**N1-Methylnicotinamide**

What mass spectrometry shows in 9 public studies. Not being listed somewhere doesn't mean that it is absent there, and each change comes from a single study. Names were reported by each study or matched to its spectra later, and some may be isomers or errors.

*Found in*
• blood serum (Canis lupus familiaris)  2 studies
• blood plasma (Homo sapiens)  2 studies
• blood serum (Homo sapiens)  1 study
• esophagus (Homo sapiens)  1 study
• A549 cells (Homo sapiens)  1 study
• feces (Mus musculus)  1 study
• feces (Mus musculus with Limosilactobacillus reuteri)  1 study
• brain (Rattus norvegicus)  1 study

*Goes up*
• esophageal mucosa tissue from people with or without esophageal squamous cell carcinoma | early stage ESCC tumour vs normal tissue | 6.9-fold (n=16)